**MELTF (Melanotransferrin), Homo sapiens (entries 1 to 201 of 403)**

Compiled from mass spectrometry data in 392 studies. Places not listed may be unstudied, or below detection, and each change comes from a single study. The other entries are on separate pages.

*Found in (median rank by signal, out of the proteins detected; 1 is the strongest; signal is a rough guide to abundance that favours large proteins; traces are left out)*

- articular chondrocytes — no. 160 of 7200 (1 study)
- NP/inner annulus fibrosus — no. 86 of 990 (1 study)
- 3D intestinal model — no. 90 of 1100 (1 study)
- nucleus pulposus — no. 62 of 450 (2 studies, 47 to 76)
- inner annulus fibrosus — no. 94 of 970 (1 study)
- cartilage — no. 89 of 620 (1 study)
- outer annulus fibrosus — no. 150 of 1500 (1 study)
- sweat — no. 130 of 920 (2 studies, 130 to 140)
- 3D intestinal model (Homo sapiens with Entamoeba histolytica) — no. 160 of 1200 (1 study)
- SK-MEL-28 cells — no. 430 of 7000 (2 studies, 210 to 650)
- diffuse intrinsic pontine glioma cells — no. 350 of 3800 (1 study)
- articular cartilage — no. 400 of 3800 (2 studies, 200 to 600)
- SU.86.86 cells — no. 600 of 7900 (1 study)
- cartilage chondrocytes — no. 410 of 3100 (1 study)
- feces — no. 210 of 610 (1 study)
- K029A cells — no. 790 of 6600 (1 study)
- urine — no. 340 of 1100 (11 studies, middle half 300 to 460)
- ARPE-19 cells — no. 1000 of 8300 (1 study)
- astrocytes — no. 880 of 5600 (1 study)
- KYSE-270 cells — no. 1100 of 8300 (1 study)
- H226 cells — no. 680 of 3100 (1 study)
- astrocytes (Homo sapiens with Human immunodeficiency virus 1 with Severe acute respiratory syndrome coronavirus 2) — no. 920 of 5600 (1 study)
- astrocytes (Homo sapiens with Severe acute respiratory syndrome coronavirus 2) — no. 960 of 5600 (1 study)
- choroid plexus organoids — no. 1100 of 6300 (1 study)
- tear fluid — no. 680 of 2400 (5 studies, 400 to 850)
- MDA-MB-435 cells — no. 660 of 2000 (1 study)
- amniotic fluid — no. 620 of 1700 (2 studies, 520 to 710)
- A-498 cells — no. 1100 of 5300 (2 studies, 1000 to 1200)
- saliva — no. 450 of 820 (3 studies, 380 to 460)
- skeletal muscle myotubes — no. 990 of 3400 (2 studies, 840 to 1100)
- UPMM2 cells — no. 960 of 3000 (1 study)
- low-grade serous ovarian carcinoma cell lines — no. 1300 of 5500 (1 study)
- luminal progenitor cells — no. 1300 of 5800 (1 study)
- Panc 10.05 cells — no. 1300 of 5500 (1 study)
- valve interstitial cells — no. 1600 of 7600 (1 study)
- EGI-1 cells — no. 1500 of 5800 (1 study)
- 451Lu cells — no. 1200 of 4000 (1 study)
- THP-1 macrophages (Homo sapiens with Vaccinia virus) — no. 1600 of 7200 (1 study)
- SK-MEL-2 cells — no. 1600 of 6600 (1 study)
- intrahepatic cholangiocarcinoma cell lines — no. 1000 of 2700 (1 study)
- DKFZ-BT40 cells — no. 1500 of 5600 (1 study)
- QH cells — no. 1200 of 3500 (1 study)
- skin tumor — no. 1600 of 6500 (1 study)
- sputum — no. 650 of 960 (1 study)
- adipose tissue mast cells — no. 1200 of 3000 (1 study)
- PL45 cells — no. 1100 of 2500 (1 study)
- BT-20 cells — no. 2000 of 8100 (1 study)
- pancreatic duct-like organoids — no. 1400 of 3900 (1 study)
- microglia — no. 2000 of 7200 (1 study)
- CFPAC-1 cells — no. 1100 of 2200 (2 studies, 950 to 1200)
- MelJuSo cells — no. 1700 of 5000 (2 studies, 1600 to 1700)
- SK-MEL-147 cells — no. 2100 of 8000 (1 study)
- pancreatic cancer cell lines — no. 1400 of 3500 (1 study)
- MDA-MB-231 cells — no. 1800 of 5800 (20 studies, middle half 1400 to 2400)
- SW1990 cells — no. 2000 of 7000 (1 study)
- UPMM3 cells — no. 1400 of 3200 (1 study)
- cerebrospinal fluid — no. 890 of 1300 (3 studies, 850 to 1100)
- pleura — no. 1800 of 5500 (1 study)
- hepatic stellate cells — no. 2000 of 6400 (1 study)
- Huh7 cells (Homo sapiens with Severe acute respiratory syndrome coronavirus 2) — no. 1600 of 4200 (1 study)
- HT-1080 cells — no. 2000 of 6600 (4 studies, 1400 to 2700)
- synovial membrane — no. 2100 of 7000 (1 study)
- H441 cells — no. 2200 of 7600 (3 studies, 1600 to 2400)
- melanoma — no. 2100 of 7400 (2 studies, 1800 to 2400)
- COR-L24 cells — no. 2300 of 8500 (1 study)
- A375 cells — no. 2000 of 6200 (10 studies, middle half 1700 to 2500)
- Hep3B2.1-7 cells — no. 2100 of 6600 (1 study)
- Kasumi-1 cells — no. 1700 of 4500 (1 study)
- bile duct — no. 1800 of 4600 (1 study)
- HCCLM3 cells — no. 2000 of 5800 (1 study)
- cervical squamous cell carcinoma cells — no. 2100 of 6300 (1 study)
- decidua — no. 1200 of 1900 (1 study)
- THP-1 macrophages — no. 2200 of 6300 (2 studies, 1700 to 2700)
- amnion — no. 1300 of 2100 (1 study)
- BT40 cells — no. 1900 of 4600 (1 study)
- brown adipocytes — no. 1600 of 3100 (1 study)
- TT cells — no. 2600 of 8100 (1 study)
- HaCaT cells — no. 2600 of 8400 (3 studies, 2200 to 6700)
- skin mast cells — no. 1600 of 2900 (1 study)
- jejunal enteroids — no. 2400 of 6700 (1 study)
- NCI-H660 cells — no. 2800 of 9500 (1 study)
- SK-HEP-1 cells — no. 1800 of 3600 (1 study)
- A431 cells — no. 2700 of 8000 (2 studies, 670 to 4800)
- RC-K8 cells — no. 2700 of 7800 (1 study)
- induced hepatocytes — no. 2400 of 5900 (1 study)
- HK-2 cells (Homo sapiens with Severe acute respiratory syndrome coronavirus 2) — no. 2000 of 4300 (1 study)
- D283 Med cells — no. 3000 of 9600 (1 study)
- iPSC-derived macrophages — no. 3000 of 9100 (1 study)
- LUHMES cells — no. 2200 of 4700 (2 studies, 2000 to 2300)
- pancreatic stellate cells — no. 2100 of 4200 (1 study)
- A549 cells (Homo sapiens with Influenza A virus) — no. 2900 of 8600 (3 studies, 1800 to 3900)
- right atrial appendage — no. 2000 of 3900 (1 study)
- low-grade serous ovarian cancer cells — no. 1900 of 3400 (1 study)
- Merkel cell carcinoma xenograft tumor (Homo sapiens with Mus musculus) — no. 3400 of 11000 (1 study)
- HaCaT cells (Homo sapiens with Human alphaherpesvirus 1) — no. 2500 of 5800 (1 study)
- NCI-H1975 cells — no. 3000 of 7900 (1 study)
- metastatic pancreatic ductal adenocarcinoma tumor — no. 2800 of 7000 (1 study)
- proximal tubular epithelial cells — no. 2700 of 6400 (1 study)
- HEK293 cells — no. 3100 of 8200 (10 studies, middle half 2300 to 4600)
- SGBS preadipocytes — no. 1800 of 2600 (1 study)
- monocyte-derived mature dendritic cells — no. 2200 of 3900 (1 study)
- umbilical vein endothelial cells — no. 1900 of 2900 (1 study)
- podocytes — no. 1900 of 2900 (1 study)
- Ishikawa cells — no. 3000 of 6800 (1 study)
- SNU-423 cells — no. 2900 of 6600 (1 study)
- AGS cells — no. 2600 of 5300 (3 studies, 2100 to 4100)
- OECM-1 cells — no. 3000 of 6700 (1 study)
- MIA PaCa-2 cells — no. 2900 of 6100 (5 studies, 2300 to 4600)
- coronary artery smooth muscle cells — no. 2200 of 3400 (1 study)
- mature monocyte-derived dendritic cells — no. 2300 of 3800 (1 study)
- monocyte-derived mature dendritic cells (Homo sapiens with Human alphaherpesvirus 2) — no. 2300 of 3900 (1 study)
- anterior lens capsule — no. 2800 of 5500 (1 study)
- HCT116 cells — no. 3300 of 7600 (10 studies, middle half 2900 to 3800)
- keratinocytes — no. 2500 of 4300 (1 study)
- KM12 cells — no. 3100 of 6700 (1 study)
- SW480 cells — no. 3300 of 7500 (2 studies, 2200 to 4400)
- mature monocyte-derived dendritic cells (Homo sapiens with human herpesvirus 2) — no. 2400 of 3800 (1 study)
- DAOY cells — no. 3200 of 7000 (1 study)
- DKFZ-BT66 cells — no. 2900 of 5700 (1 study)
- thoracic aorta — no. 3200 of 6800 (1 study)
- N/TERT-1 keratinocytes — no. 3300 of 6900 (1 study)
- mature monocyte-derived dendritic cells (Homo sapiens with human herpesvirus 1) — no. 2400 of 3800 (1 study)
- WM239A cells — no. 3400 of 7200 (1 study)
- DU145 cells — no. 3100 of 6200 (2 studies, 2800 to 3500)
- A549 cells — no. 3400 of 7300 (18 studies, middle half 2200 to 4000)
- bronchial epithelial cells — no. 2500 of 3700 (1 study)
- pancreatic islets — no. 2800 of 4700 (1 study)
- SCaBER cells — no. 3000 of 5400 (1 study)
- U2OS cells — no. 3500 of 7000 (10 studies, middle half 2700 to 4400)
- OE33 cells — no. 3100 of 5500 (1 study)
- KBM-7 cells — no. 3600 of 7500 (1 study)
- aortic valve — no. 2600 of 3800 (1 study)
- liver — no. 3300 of 6300 (2 studies, 1800 to 4800)
- intestinal organoid monolayers (Homo sapiens with microbial community) — no. 3300 of 6300 (1 study)
- MV4-11 cells — no. 2900 of 4900 (2 studies, 1800 to 4000)
- U937 cells — no. 3300 of 5800 (2 studies, 2200 to 4300)
- intestinal epithelial cell monolayers — no. 3200 of 5500 (1 study)
- NCI-H929 cells — no. 3900 of 8500 (1 study)
- A375R cells — no. 3200 of 5600 (1 study)
- monocyte-derived macrophages — no. 3400 of 6300 (2 studies, 3000 to 3800)
- monocyte-derived mature dendritic cells (Homo sapiens with Human alphaherpesvirus 1) — no. 2700 of 3900 (1 study)
- synovial fibroblasts — no. 3300 of 6000 (1 study)
- SH-SY5Y cells — no. 3800 of 7500 (2 studies, 3200 to 4300)
- OKF6/TERT1 cells — no. 2800 of 4100 (1 study)
- LPS141 cells — no. 3600 of 6600 (1 study)
- enteroids — no. 3600 of 6300 (1 study)
- A549-ACE2 cells — no. 3300 of 5300 (2 studies, 2600 to 3900)
- OVCAR-8 cells — no. 3700 of 6600 (1 study)
- HPAF-II cells — no. 3200 of 4900 (1 study)
- prostate cancer organoids — no. 3800 of 7100 (1 study)
- HL-60 cells — no. 3400 of 5700 (1 study)
- breast tumor — no. 3100 of 4600 (3 studies, 2200 to 3300)
- granulosa cells — no. 3500 of 5700 (1 study)
- ovarian tumor — no. 4400 of 8900 (1 study)
- MFM223 and MDA-MB-231 cells — no. 3900 of 6900 (1 study)
- cholangiocytes — no. 4000 of 7500 (1 study)
- breast — no. 3800 of 6600 (2 studies, 3600 to 4100)
- 1321N1 cells — no. 5000 of 11000 (1 study)
- PC-3 cells — no. 4500 of 9000 (1 study)
- THP-1 cells — no. 3600 of 5400 (4 studies, 2400 to 4300)
- Capan-2 cells — no. 3400 of 4900 (1 study)
- myotubes — no. 3400 of 4800 (1 study)
- SK-N-BE(2) cells — no. 3600 of 5600 (1 study)
- MCF10A cells — no. 4200 of 7400 (3 studies, 2600 to 5600)
- KM12L4a cells — no. 3700 of 5600 (1 study)
- SD-1 cells — no. 3700 of 5700 (1 study)
- cancer cell lines — no. 4000 of 6600 (1 study)
- prefrontal cortex — no. 4600 of 8500 (1 study)
- 22Rv1 cells — no. 4300 of 7300 (1 study)
- A549 cells (Homo sapiens with Influenza B virus) — no. 3700 of 5300 (1 study)
- pancreas — no. 4100 of 6400 (1 study)
- A549-ACE2 cells (Homo sapiens with Severe acute respiratory syndrome coronavirus 2) — no. 4000 of 6000 (2 studies, 3800 to 4100)
- osteosarcoma cells — no. 4300 of 7100 (1 study)
- A549 cells (Homo sapiens with Simian adenovirus Y25 with Severe acute respiratory syndrome coronavirus 2) — no. 4100 of 6400 (1 study)
- organotypic epidermis — no. 4200 of 6700 (1 study)
- SNU-387 cells — no. 4100 of 6300 (2 studies, 3300 to 4900)
- T24 cells — no. 4600 of 7700 (2 studies, 3300 to 5800)
- HMy2.C1R cells — no. 4600 of 7700 (1 study)
- MM6 cells — no. 4000 of 5900 (1 study)
- MDA-MB-468 cells — no. 4300 of 6700 (1 study)
- MM.1S cells — no. 4400 of 6800 (3 studies, 2700 to 4400)
- A549-ACE2 cells (Homo sapiens with Severe acute respiratory syndrome-related coronavirus) — no. 4000 of 5700 (1 study)
- HEK293T cells — no. 4800 of 8200 (2 studies, 2700 to 6900)
- iPSC-derived cardiomyocytes — no. 5000 of 8800 (2 studies, 4000 to 6000)
- NB1 cells — no. 4400 of 6700 (1 study)
- liver spheroids — no. 4100 of 5900 (1 study)
- lung — no. 5300 of 9800 (2 studies, 4600 to 6000)
- induced neurons — no. 4700 of 7600 (1 study)
- Huh7 cells — no. 4600 of 7400 (3 studies, 2700 to 4800)
- QBI-293 cells — no. 4500 of 7000 (1 study)
- gastric cancer cell lines — no. 4700 of 7500 (1 study)
- MCF7 cells — no. 5100 of 8300 (3 studies, 2300 to 5500)
- colon organoids — no. 4600 of 6800 (1 study)
- HepG2 cells — no. 5100 of 8200 (3 studies, 1600 to 5400)
- NCI-H1568 cells — no. 4800 of 7200 (1 study)
- giant cell tumor of bone cells — no. 4800 of 7000 (1 study)
- BT-549 cells — no. 5100 of 7500 (1 study)
- MEL202 R625G-DEG cells — no. 5300 of 7900 (1 study)
- prostate cancer cells — no. 5500 of 8400 (2 studies, 4600 to 6400)
- JJN-3 cells — no. 5500 of 8400 (1 study)
- liver endothelial cells — no. 5600 of 8400 (1 study)